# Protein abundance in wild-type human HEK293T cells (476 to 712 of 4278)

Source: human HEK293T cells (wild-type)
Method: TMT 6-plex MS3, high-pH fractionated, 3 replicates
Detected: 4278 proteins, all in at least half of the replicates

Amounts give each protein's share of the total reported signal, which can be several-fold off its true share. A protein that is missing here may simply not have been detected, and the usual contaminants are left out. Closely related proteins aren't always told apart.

476. RRP12-like protein (RRP12) [Q5JTH9] | 0.051%
477. 26S proteasome non-ATPase regulatory subunit 4 (PSMD4) [P55036] | 0.051%
478. DNA topoisomerase 1 (TOP1) [P11387] | 0.051%
479. Acetyl-CoA acetyltransferase, mitochondrial (ACAT1) [P24752] | 0.05%
480. Non-selective voltage-gated ion channel VDAC3 (VDAC3) [Q9Y277] | 0.05%
481. Ubiquitin carboxyl-terminal hydrolase 9X (USP9X) [Q93008] | 0.05%
482. Dynactin subunit 1 (DCTN1) [Q14203] | 0.05%
483. Cullin-1 (CUL1) [Q13616] | 0.05%
484. Nuclear pore complex protein Nup98-Nup96 (NUP98) [P52948] | 0.05%
485. Actin-related protein 2 (ACTR2) [P61160] | 0.05%
486. Transferrin receptor protein 1 (TFRC) [P02786] | 0.05%
487. ATP-binding cassette sub-family F member 2 (ABCF2) [Q9UG63] | 0.05%
488. Enoyl-CoA hydratase, mitochondrial (ECHS1) [P30084] | 0.049%
489. Transcription factor A, mitochondrial (TFAM) [Q00059] | 0.049%
490. Luc7-like protein 3 (LUC7L3) [O95232] | 0.049%
491. DNA-directed RNA polymerase II subunit RPB1 (POLR2A) [P24928] | 0.049%
492. Nuclear pore complex protein Nup155 (NUP155) [O75694] | 0.049%
493. Protein transport protein Sec31A (SEC31A) [O94979] | 0.049%
494. Small ribosomal subunit protein uS11 (RPS14) [P62263] | 0.049%
495. COP9 signalosome complex subunit 2 (COPS2) [P61201] | 0.049%
496. NEDD8-conjugating enzyme Ubc12 (UBE2M) [P61081] | 0.049%
497. Histone H2A.V (H2AZ2) [Q71UI9] | 0.049%
498. Histone H1.10 (H1-10) [Q92522] | 0.049%
499. Basigin (BSG) [P35613] | 0.049%
500. Large ribosomal subunit protein uL16 (RPL10) [P27635] | 0.049%
501. Ribosomal RNA processing protein 1 homolog B (RRP1B) [Q14684] | 0.049%
502. 14-3-3 protein beta/alpha (YWHAB) [P31946] | 0.048%
503. Telomere-associated protein RIF1 (RIF1) [Q5UIP0] | 0.048%
504. Large ribosomal subunit protein eL43 (RPL37A) [P61513] | 0.048%
505. RNA-binding protein 25 (RBM25) [P49756] | 0.048%
506. Serine/arginine-rich splicing factor 1 (SRSF1) [Q07955] | 0.048%
507. Mitochondrial proton/calcium exchanger protein (LETM1) [O95202] | 0.048%
508. Cyclin-dependent kinase 1 (CDK1) [P06493] | 0.048%
509. Calmodulin-3 (CALM3) [P0DP25] | 0.048%
510. Small ribosomal subunit protein eS17 (RPS17) [P08708] | 0.048%
511. Ras-related C3 botulinum toxin substrate 1 (RAC1) [P63000] | 0.047%
512. Solute carrier family 25 member 3 (SLC25A3) [Q00325] | 0.047%
513. Splicing factor 3A subunit 3 (SF3A3) [Q12874] | 0.047%
514. 14-3-3 protein gamma (YWHAG) [P61981] | 0.047%
515. Double-stranded RNA-binding protein Staufen homolog 1 (STAU1) [O95793] | 0.047%
516. SUMO-activating enzyme subunit 2 (UBA2) [Q9UBT2] | 0.047%
517. Cleavage and polyadenylation specificity factor subunit 6 (CPSF6) [Q16630] | 0.047%
518. RNA-binding protein 28 (RBM28) [Q9NW13] | 0.047%
519. Ornithine aminotransferase, mitochondrial (OAT) [P04181] | 0.047%
520. SUMO-activating enzyme subunit 1 (SAE1) [Q9UBE0] | 0.047%
521. Ubiquitin carboxyl-terminal hydrolase 7 (USP7) [Q93009] | 0.047%
522. 3-hydroxyacyl-CoA dehydrogenase type-2 (HSD17B10) [Q99714] | 0.047%
523. Protein RCC2 (RCC2) [Q9P258] | 0.047%
524. Aconitate hydratase, mitochondrial (ACO2) [Q99798] | 0.047%
525. Scaffold attachment factor B1 (SAFB) [Q15424] | 0.047%
526. Ataxin-2-like protein (ATXN2L) [Q8WWM7] | 0.047%
527. Amino acid transporter heavy chain SLC3A2 (SLC3A2) [P08195] | 0.046%
528. Lamin-B2 (LMNB2) [Q03252] | 0.046%
529. Septin-7 (SEPTIN7) [Q16181] | 0.046%
530. ATP-dependent RNA helicase DDX19A (DDX19A) [Q9NUU7] | 0.046%
531. Myosin light polypeptide 6 (MYL6) [P60660] | 0.046%
532. 26S proteasome non-ATPase regulatory subunit 13 (PSMD13) [Q9UNM6] | 0.046%
533. Heterogeneous nuclear ribonucleoprotein U-like protein 1 (HNRNPUL1) [Q9BUJ2] | 0.046%
534. Vesicle-fusing ATPase (NSF) [P46459] | 0.046%
535. DnaJ homolog subfamily C member 8 (DNAJC8) [O75937] | 0.046%
536. Phosphatidylinositol transfer protein beta isoform (PITPNB) [P48739] | 0.045%
537. Hydroxymethylglutaryl-CoA synthase, cytoplasmic (HMGCS1) [Q01581] | 0.045%
538. Methionine--tRNA ligase, cytoplasmic (MARS1) [P56192] | 0.045%
539. ATP-binding cassette sub-family F member 1 (ABCF1) [Q8NE71] | 0.045%
540. Nardilysin (NRDC) [O43847] | 0.045%
541. Lymphoid-specific helicase (HELLS) [Q9NRZ9] | 0.045%
542. Desmoplakin (DSP) [P15924] | 0.045%
543. Pre-mRNA-processing factor 19 (PRPF19) [Q9UMS4] | 0.045%
544. Aspartate aminotransferase, mitochondrial (GOT2) [P00505] | 0.045%
545. 26S proteasome regulatory subunit 4 (PSMC1) [P62191] | 0.045%
546. RNA cytidine acetyltransferase (NAT10) [Q9H0A0] | 0.045%
547. SNW domain-containing protein 1 (SNW1) [Q13573] | 0.044%
548. Protein FAM98A (FAM98A) [Q8NCA5] | 0.044%
549. Large ribosomal subunit protein eL30 (RPL30) [P62888] | 0.044%
550. Eukaryotic translation initiation factor 3 subunit F (EIF3F) [O00303] | 0.044%
551. Small ribosomal subunit protein uS19 (RPS15) [P62841] | 0.044%
552. Dolichyl-diphosphooligosaccharide--protein glycosyltransferase subunit 2 (RPN2) [P04844] | 0.044%
553. Small ribosomal subunit protein eS25 (RPS25) [P62851] | 0.044%
554. High mobility group protein B3 (HMGB3) [O15347] | 0.044%
555. NAD(P) transhydrogenase, mitochondrial (NNT) [Q13423] | 0.044%
556. DNA repair nuclease/redox regulator APEX1 (APEX1) [P27695] | 0.044%
557. Nucleolar complex protein 3 homolog (NOC3L) [Q8WTT2] | 0.044%
558. Prelamin-A/C (LMNA) [P02545] | 0.043%
559. Ezrin (EZR) [P15311] | 0.043%
560. Double-stranded RNA-specific adenosine deaminase (ADAR) [P55265] | 0.043%
561. Serine/arginine-rich splicing factor 3 (SRSF3) [P84103] | 0.043%
562. RNA-binding protein 14 (RBM14) [Q96PK6] | 0.043%
563. Programmed cell death protein 5 (PDCD5) [O14737] | 0.043%
564. Transportin-1 (TNPO1) [Q92973] | 0.043%
565. Tubulin alpha-1A chain (TUBA1A) [Q71U36] | 0.043%
566. Serine--tRNA ligase, cytoplasmic (SARS1) [P49591] | 0.043%
567. Mitochondrial import receptor subunit TOM70 (TOMM70) [O94826] | 0.043%
568. Transcription elongation regulator 1 (TCERG1) [O14776] | 0.043%
569. Endothelial differentiation-related factor 1 (EDF1) [O60869] | 0.043%
570. Phosphoribosylformylglycinamidine synthase (PFAS) [O15067] | 0.043%
571. Eukaryotic peptide chain release factor subunit 1 (ETF1) [P62495] | 0.042%
572. Putative RNA-binding protein Luc7-like 2 (LUC7L2) [Q9Y383] | 0.042%
573. RNA-binding protein 26 (RBM26) [Q5T8P6] | 0.042%
574. Lon protease homolog, mitochondrial (LONP1) [P36776] | 0.042%
575. CCR4-NOT transcription complex subunit 1 (CNOT1) [A5YKK6] | 0.042%
576. Inorganic pyrophosphatase 2, mitochondrial (PPA2) [Q9H2U2] | 0.042%
577. Polyadenylate-binding protein 4 (PABPC4) [Q13310] | 0.042%
578. UV excision repair protein RAD23 homolog B (RAD23B) [P54727] | 0.042%
579. Protein LYRIC (MTDH) [Q86UE4] | 0.042%
580. Sterol-4-alpha-carboxylate 3-dehydrogenase, decarboxylating (NSDHL) [Q15738] | 0.042%
581. Copine-3 (CPNE3) [O75131] | 0.042%
582. 17S U2 SnRNP complex component HTATSF1 (HTATSF1) [O43719] | 0.042%
583. Insulin-like growth factor 2 mRNA-binding protein 3 (IGF2BP3) [O00425] | 0.041%
584. ATP-dependent DNA helicase Q1 (RECQL) [P46063] | 0.041%
585. Protein RRP5 homolog (PDCD11) [Q14690] | 0.041%
586. Uridine 5'-monophosphate synthase (UMPS) [P11172] | 0.041%
587. A-kinase anchor protein 12 (AKAP12) [Q02952] | 0.041%
588. AP-3 complex subunit beta-1 (AP3B1) [O00203] | 0.041%
589. Dynamin-1-like protein (DNM1L) [O00429] | 0.041%
590. Pre-mRNA-processing factor 40 homolog A (PRPF40A) [O75400] | 0.041%
591. Ubiquitin carboxyl-terminal hydrolase 14 (USP14) [P54578] | 0.041%
592. SEC23-interacting protein (SEC23IP) [Q9Y6Y8] | 0.041%
593. Coronin-1C (CORO1C) [Q9ULV4] | 0.041%
594. Peptidyl-prolyl cis-trans isomerase F, mitochondrial (PPIF) [P30405] | 0.041%
595. Protein phosphatase 1G (PPM1G) [O15355] | 0.041%
596. Heterogeneous nuclear ribonucleoprotein F (HNRNPF) [P52597] | 0.04%
597. ATP-dependent clpX-like chaperone, mitochondrial (CLPX) [O76031] | 0.04%
598. Electrogenic aspartate/glutamate antiporter SLC25A13, mitochondrial (SLC25A13) [Q9UJS0] | 0.04%
599. Ataxin-10 (ATXN10) [Q9UBB4] | 0.04%
600. Serine/arginine repetitive matrix protein 1 (SRRM1) [Q8IYB3] | 0.04%
601. Importin-7 (IPO7) [O95373] | 0.04%
602. Lactoylglutathione lyase (GLO1) [Q04760] | 0.04%
603. GrpE protein homolog 1, mitochondrial (GRPEL1) [Q9HAV7] | 0.04%
604. Pyruvate dehydrogenase E1 component subunit beta, mitochondrial (PDHB) [P11177] | 0.04%
605. Large ribosomal subunit protein bL12m (MRPL12) [P52815] | 0.04%
606. Signal recognition particle subunit SRP54 (SRP54) [P61011] | 0.04%
607. Zinc finger RNA-binding protein (ZFR) [Q96KR1] | 0.039%
608. U2 small nuclear ribonucleoprotein A' (SNRPA1) [P09661] | 0.039%
609. General vesicular transport factor p115 (USO1) [O60763] | 0.039%
610. STE20-like serine/threonine-protein kinase (SLK) [Q9H2G2] | 0.039%
611. Nuclear pore complex protein Nup50 (NUP50) [Q9UKX7] | 0.039%
612. Fanconi anemia group I protein (FANCI) [Q9NVI1] | 0.039%
613. Septin-11 (SEPTIN11) [Q9NVA2] | 0.039%
614. Developmentally-regulated GTP-binding protein 1 (DRG1) [Q9Y295] | 0.039%
615. Isocitrate dehydrogenase [NADP] cytoplasmic (IDH1) [O75874] | 0.039%
616. Plectin (PLEC) [Q15149] | 0.039%
617. Aspartate aminotransferase, cytoplasmic (GOT1) [P17174] | 0.039%
618. Protein PRRC2A (PRRC2A) [P48634] | 0.039%
619. Ubiquitin-conjugating enzyme E2 L3 (UBE2L3) [P68036] | 0.039%
620. Serine/threonine-protein phosphatase PP1-alpha catalytic subunit (PPP1CA) [P62136] | 0.039%
621. ATP synthase peripheral stalk subunit OSCP, mitochondrial (ATP5PO) [P48047] | 0.039%
622. DNA repair protein RAD50 (RAD50) [Q92878] | 0.039%
623. 14-3-3 protein eta (YWHAH) [Q04917] | 0.039%
624. Paraspeckle component 1 (PSPC1) [Q8WXF1] | 0.039%
625. Zinc finger protein 638 (ZNF638) [Q14966] | 0.039%
626. Synapse-associated protein 1 (SYAP1) [Q96A49] | 0.039%
627. Angiomotin (AMOT) [Q4VCS5] | 0.038%
628. V-type proton ATPase catalytic subunit A (ATP6V1A) [P38606] | 0.038%
629. tRNA methyltransferase 10 homolog C (TRMT10C) [Q7L0Y3] | 0.038%
630. Ras-related protein Rab-11B (RAB11B) [Q15907] | 0.038%
631. Ras-related protein Rab-5C (RAB5C) [P51148] | 0.038%
632. Nucleoporin NUP188 (NUP188) [Q5SRE5] | 0.038%
633. Calpastatin (CAST) [P20810] | 0.038%
634. Pre-mRNA-processing factor 6 (PRPF6) [O94906] | 0.038%
635. Nuclear pore complex protein Nup214 (NUP214) [P35658] | 0.038%
636. Cohesin subunit SA-2 (STAG2) [Q8N3U4] | 0.038%
637. Eukaryotic translation initiation factor 2 subunit 2 (EIF2S2) [P20042] | 0.038%
638. Zinc finger CCCH domain-containing protein 18 (ZC3H18) [Q86VM9] | 0.038%
639. Coiled-coil domain-containing protein 124 (CCDC124) [Q96CT7] | 0.038%
640. Importin-4 (IPO4) [Q8TEX9] | 0.038%
641. Elongation factor G, mitochondrial (GFM1) [Q96RP9] | 0.038%
642. AP-3 complex subunit delta-1 (AP3D1) [O14617] | 0.038%
643. Mitochondrial inner membrane m-AAA protease component AFG3L2 (AFG3L2) [Q9Y4W6] | 0.038%
644. Fascin (FSCN1) [Q16658] | 0.038%
645. Hsp90 co-chaperone Cdc37 (CDC37) [Q16543] | 0.037%
646. THO complex subunit 4 (ALYREF) [Q86V81] | 0.037%
647. Mini-chromosome maintenance complex-binding protein (MCMBP) [Q9BTE3] | 0.037%
648. Far upstream element-binding protein 3 (FUBP3) [Q96I24] | 0.037%
649. Dihydropyrimidinase-related protein 2 (DPYSL2) [Q16555] | 0.037%
650. Developmentally-regulated GTP-binding protein 2 (DRG2) [P55039] | 0.037%
651. Cyclin-dependent kinase 4 (CDK4) [P11802] | 0.037%
652. Prostaglandin E synthase 3 (PTGES3) [Q15185] | 0.037%
653. Cathepsin D (CTSD) [P07339] | 0.037%
654. Thioredoxin domain-containing protein 5 (TXNDC5) [Q8NBS9] | 0.037%
655. Hepatoma-derived growth factor-related protein 2 (HDGFL2) [Q7Z4V5] | 0.037%
656. Peroxiredoxin-5, mitochondrial (PRDX5) [P30044] | 0.037%
657. Nuclear pore complex protein Nup153 (NUP153) [P49790] | 0.037%
658. ATP-dependent 6-phosphofructokinase, muscle type (PFKM) [P08237] | 0.037%
659. Enhancer of rudimentary homolog (ERH) [P84090] | 0.037%
660. Electron transfer flavoprotein subunit alpha, mitochondrial (ETFA) [P13804] | 0.037%
661. NF-kappa-B-repressing factor (NKRF) [O15226] | 0.037%
662. Prolyl endopeptidase (PREP) [P48147] | 0.037%
663. S-adenosylmethionine synthase isoform type-2 (MAT2A) [P31153] | 0.036%
664. Catenin alpha-1 (CTNNA1) [P35221] | 0.036%
665. Prefoldin subunit 5 (PFDN5) [Q99471] | 0.036%
666. Leydig cell tumor 10 kDa protein homolog (C19orf53) [Q9UNZ5] | 0.036%
667. 26S proteasome non-ATPase regulatory subunit 6 (PSMD6) [Q15008] | 0.036%
668. Hexokinase-1 (HK1) [P19367] | 0.036%
669. Cell cycle and apoptosis regulator protein 2 (CCAR2) [Q8N163] | 0.036%
670. Regulator of chromosome condensation (RCC1) [P18754] | 0.036%
671. Dynactin subunit 3 (DCTN3) [O75935] | 0.036%
672. Regulator of nonsense transcripts 1 (UPF1) [Q92900] | 0.036%
673. Mitochondrial import inner membrane translocase subunit TIM44 (TIMM44) [O43615] | 0.036%
674. Zyxin (ZYX) [Q15942] | 0.036%
675. Protein SGT1 homolog (SUGT1) [Q9Y2Z0] | 0.036%
676. N-alpha-acetyltransferase 50 (NAA50) [Q9GZZ1] | 0.036%
677. YLP motif-containing protein 1 (YLPM1) [P49750] | 0.035%
678. E3 ubiquitin-protein ligase HECTD1 (HECTD1) [Q9ULT8] | 0.035%
679. NADH-ubiquinone oxidoreductase 75 kDa subunit, mitochondrial (NDUFS1) [P28331] | 0.035%
680. Prosaposin (PSAP) [P07602] | 0.035%
681. Calumenin (CALU) [O43852] | 0.035%
682. Nuclear ubiquitous casein and cyclin-dependent kinase substrate 1 (NUCKS1) [Q9H1E3] | 0.035%
683. Malignant T-cell-amplified sequence 1 (MCTS1) [Q9ULC4] | 0.035%
684. Complement component 1 Q subcomponent-binding protein, mitochondrial (C1QBP) [Q07021] | 0.035%
685. Acidic leucine-rich nuclear phosphoprotein 32 family member E (ANP32E) [Q9BTT0] | 0.035%
686. Dynactin subunit 2 (DCTN2) [Q13561] | 0.035%
687. Signal recognition particle subunit SRP68 (SRP68) [Q9UHB9] | 0.035%
688. Translation initiation factor eIF2B subunit alpha (EIF2B1) [Q14232] | 0.035%
689. Bromodomain-containing protein 2 (BRD2) [P25440] | 0.035%
690. Nucleobindin-1 (NUCB1) [Q02818] | 0.035%
691. Small ribosomal subunit protein uS9m (MRPS9) [P82933] | 0.035%
692. Isoleucine--tRNA ligase, mitochondrial (IARS2) [Q9NSE4] | 0.035%
693. Histone-binding protein RBBP4 (RBBP4) [Q09028] | 0.035%
694. RNA-binding protein EWS (EWSR1) [Q01844] | 0.035%
695. Heterogeneous nuclear ribonucleoprotein A0 (HNRNPA0) [Q13151] | 0.035%
696. Carbonyl reductase [NADPH] 1 (CBR1) [P16152] | 0.035%
697. Serine/threonine-protein kinase PAK 2 (PAK2) [Q13177] | 0.035%
698. Caldesmon (CALD1) [Q05682] | 0.034%
699. Coiled-coil domain-containing protein 86 (CCDC86) [Q9H6F5] | 0.034%
700. Pyrroline-5-carboxylate reductase 2 (PYCR2) [Q96C36] | 0.034%
701. Ubiquitin-like modifier-activating enzyme 6 (UBA6) [A0AVT1] | 0.034%
702. Epoxide hydrolase 1 (EPHX1) [P07099] | 0.034%
703. Proteasome subunit alpha type-4 (PSMA4) [P25789] | 0.034%
704. 6-phosphogluconate dehydrogenase, decarboxylating (PGD) [P52209] | 0.034%
705. Anamorsin (CIAPIN1) [Q6FI81] | 0.034%
706. Myristoylated alanine-rich C-kinase substrate (MARCKS) [P29966] | 0.034%
707. CCAAT/enhancer-binding protein zeta (CEBPZ) [Q03701] | 0.034%
708. Ubiquitin carboxyl-terminal hydrolase 5 (USP5) [P45974] | 0.034%
709. Serpin H1 (SERPINH1) [P50454] | 0.034%
710. UDP-N-acetylglucosamine--peptide N-acetylglucosaminyltransferase 110 kDa subunit (OGT) [O15294] | 0.034%
711. Electron transfer flavoprotein subunit beta (ETFB) [P38117] | 0.034%
712. Phenylalanine--tRNA ligase alpha subunit (FARSA) [Q9Y285] | 0.034%